Dmel\CG8665 (10-formyltetrahydrofolate dehydrogenase) in Drosophila melanogaster

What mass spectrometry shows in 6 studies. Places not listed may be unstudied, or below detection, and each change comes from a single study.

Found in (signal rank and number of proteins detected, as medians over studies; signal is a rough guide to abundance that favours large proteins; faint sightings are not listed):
* prepupa: no. 810 of 6900 (1 study)
* larva: no. 930 of 5100 (2 studies, 440 to 1400)
* flight muscle: no. 1400 of 2200 (1 study)
* head: no. 2600 of 5100 (2 studies, 1800 to 3400)

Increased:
* dissected guts of adult male Drosophila melanogaster; P. entomophila infection (6 h) vs uninfected: 1.5x (n=5)
* dissected guts of adult female Drosophila melanogaster; P. entomophila infection (16 h) vs uninfected: 1.6x (n=5)

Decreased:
* adult female Drosophila melanogaster at day 4; Lsp2 RNAi vs lacZ RNAi control: 4.7x (n=6)
* fat body of third instar Drosophila melanogaster larvae; POLγ exonuclease-deficient mtDNA mutator vs tamas wild-type control: 3.2x (n=4)
* whole third instar Drosophila melanogaster larvae; POLγ exonuclease-deficient mtDNA mutator vs tamas wild-type control: 2.1x (n=4)
* Drosophila melanogaster prepupae; Lsp2 knockdown vs control: 2.1x (n=6)